# SM 41:1;O2

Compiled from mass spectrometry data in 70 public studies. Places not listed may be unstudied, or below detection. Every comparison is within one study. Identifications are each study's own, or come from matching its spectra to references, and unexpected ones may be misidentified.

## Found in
- blood plasma (Homo sapiens) — 9 studies
- blood plasma (Mus musculus) — 5 studies
- liver (Mus musculus) — 4 studies
- blood serum (Homo sapiens) — 3 studies
- bone marrow-derived macrophages (Mus musculus) — 3 studies
- heart (Mus musculus) — 3 studies
- blood plasma (Rattus norvegicus) — 3 studies
- subcutaneous adipose tissue (Homo sapiens) — 2 studies
- visceral adipose tissue (Homo sapiens) — 2 studies
- left ventricle (Homo sapiens) — 2 studies
- peritoneal macrophages (Mus musculus) — 2 studies
- blood serum (Mus musculus) — 2 studies
- blood plasma (Bos taurus) — 1 study
- uterine flush (Bos taurus) — 1 study
- follicular fluid (Bos taurus) — 1 study
- duodenum (Canis lupus familiaris) — 1 study
- ileum (Canis lupus familiaris) — 1 study
- colon (Canis lupus familiaris) — 1 study
- rectum (Canis lupus familiaris) — 1 study
- 17CM98 cells (Canis lupus familiaris) — 1 study
- Abram cells (Canis lupus familiaris) — 1 study
- Angus cells (Canis lupus familiaris) — 1 study
- Bliley cells (Canis lupus familiaris) — 1 study
- C2 cells (Canis lupus familiaris) — 1 study
- CML10C2 cells (Canis lupus familiaris) — 1 study
- CML6M cells (Canis lupus familiaris) — 1 study
- CMT12 cells (Canis lupus familiaris) — 1 study
- CMT27 cells (Canis lupus familiaris) — 1 study
- CTAC cells (Canis lupus familiaris) — 1 study
- Cindy-HSA cells (Canis lupus familiaris) — 1 study
- D17 cells (Canis lupus familiaris) — 1 study
- DH82 cells (Canis lupus familiaris) — 1 study
- Den-HSA cells (Canis lupus familiaris) — 1 study
- Gracie cells (Canis lupus familiaris) — 1 study
- HMPOS cells (Canis lupus familiaris) — 1 study
- Jones cells (Canis lupus familiaris) — 1 study
- Kinsey cells (Canis lupus familiaris) — 1 study
- McKinley cells (Canis lupus familiaris) — 1 study
- Moresco cells (Canis lupus familiaris) — 1 study
- Nike cells (Canis lupus familiaris) — 1 study
- OS24 cells (Canis lupus familiaris) — 1 study
- OSA8 cells (Canis lupus familiaris) — 1 study
- PARKS cells (Canis lupus familiaris) — 1 study
- SB cells (Canis lupus familiaris) — 1 study
- STSA-1 cells (Canis lupus familiaris) — 1 study
- Tyler1 cells (Canis lupus familiaris) — 1 study
- Tyler2 cells (Canis lupus familiaris) — 1 study
- Yamane cells (Canis lupus familiaris) — 1 study
- skeletal muscle (Danio rerio) — 1 study
- SKOV3IP1 cells (Homo sapiens) — 1 study
- adipocytes (Homo sapiens) — 1 study
- urine (Homo sapiens) — 1 study
- kidney (Homo sapiens) — 1 study
- bronchoalveolar lavage fluid (Homo sapiens) — 1 study
- Th17 cells (Homo sapiens) — 1 study
- breast milk (Homo sapiens) — 1 study
- jejunum lumen (Homo sapiens) — 1 study
- liver (Homo sapiens) — 1 study
- 22Rv1 cells (Homo sapiens) — 1 study
- stool (Homo sapiens) — 1 study
- A375 cells (Homo sapiens) — 1 study
- aortic valve (Homo sapiens) — 1 study
- MIA PaCa-2 cells (Homo sapiens) — 1 study
- frontal cortex (Homo sapiens) — 1 study
- blood (Homo sapiens) — 1 study
- RCC4 cells (Homo sapiens) — 1 study
- HT-1080 cells (Homo sapiens) — 1 study
- white adipose tissue (Homo sapiens) — 1 study
- A549 cells (Homo sapiens) — 1 study
- adrenal gland (Mus musculus) — 1 study
- brown adipose tissue (Mus musculus) — 1 study
- eye (Mus musculus) — 1 study
- kidney (Mus musculus) — 1 study
- skeletal muscle (Mus musculus) — 1 study
- small intestine (Mus musculus) — 1 study
- testis (Mus musculus) — 1 study
- white adipose tissue (Mus musculus) — 1 study
- cecal contents (Mus musculus) — 1 study
- proximal small intestine (Mus musculus) — 1 study
- distal small intestine (Mus musculus) — 1 study
- gastric antrum (Mus musculus) — 1 study
- gastric corpus (Mus musculus) — 1 study
- ear skin (Mus musculus) — 1 study
- lung airways (Mus musculus) — 1 study
- blood serum (Mus musculus with Toxoplasma gondii) — 1 study
- heart ventricle (Mus musculus) — 1 study
- liver tumor (Mus musculus) — 1 study
- CD8+ T cells (Mus musculus) — 1 study
- mPDAC1 cells (Mus musculus) — 1 study
- pancreatic cancer cells (Mus musculus) — 1 study
- cerebral cortex (Mus musculus) — 1 study
- feces (Mus musculus) — 1 study
- brain (Mus musculus) — 1 study
- blood serum (Rattus norvegicus) — 1 study
- hippocampus (Rattus norvegicus) — 1 study
- gastrocnemius muscle (Rattus norvegicus) — 1 study
- heart (Rattus norvegicus) — 1 study
- kidney (Rattus norvegicus) — 1 study
- lung (Rattus norvegicus) — 1 study
- liver (Rattus norvegicus) — 1 study

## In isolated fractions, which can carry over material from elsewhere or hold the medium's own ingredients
- culture medium (Homo sapiens) — 1 study
- blood plasma, HDL (Homo sapiens) — 1 study
- skeletal muscle, mitochondria (Homo sapiens) — 1 study
- frontal cortex, extracellular vesicles (Homo sapiens) — 1 study
- gastric corpus, isolated glands (Mus musculus) — 1 study
- endothelial cells, extracellular vesicles (Mus musculus) — 1 study

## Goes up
- tricuspid aortic valve tissue from female patients with fibro-calcific aortic valve disease | fibrotic vs mildly diseased section | 3.2-fold (n=6)
- tricuspid aortic valve tissue from female patients with fibro-calcific aortic valve disease | calcific vs mildly diseased section | 3.5-fold (n=6)
- tricuspid aortic valve tissue from male patients with fibro-calcific aortic valve disease | calcific vs mildly diseased section | 2-fold (n=8)
- bicuspid aortic valve tissue from female patients with fibro-calcific aortic valve disease | calcific vs mildly diseased section | 3-fold (n=4)
- bicuspid aortic valve tissue from male patients with fibro-calcific aortic valve disease | calcific vs mildly diseased section | 2.5-fold (n=4)
- blood plasma of rats | resistant starch diet vs control starch diet | 1.8-fold (n=7)
- blood plasma of adult male FVB/N mice | swim training (4 weeks) vs non-swimming | 1.7-fold (n=6)
- bone marrow-derived macrophages from mice | LPS plus IFNγ vs untreated | 2.6-fold (n=4)
- activated OT-I CD8+ T cells from mice expanded in culture | phosphoethanolamine (1 day) vs control medium | 1.8-fold (n=5)
- activated OT-I CD8+ T cells from mice expanded in culture | phosphoethanolamine (3 days) vs control medium | 1.8-fold (n=5)
- activated OT-I CD8+ T cells from mice expanded in culture | phosphoethanolamine (5 days) vs control medium | 2-fold (n=5)

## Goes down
- blood plasma of 26-week-old female mice | alkylglycerol diet vs standard chow, in non-transgenic mice | 1.6-fold (n=11)
- liver of 8-10 week old male C57BL/6J mice | Fads2 knockout vs wild type | 1.6-fold (n=3)
- liver of male humanized PPARa mice | PFOA vs vehicle | 2-fold (n=5)
- liver of male PPARa-null mice | PFOA vs vehicle | 4.5-fold (n=3)
- human urine | focal segmental glomerulosclerosis vs healthy | 2.2-fold (n=9)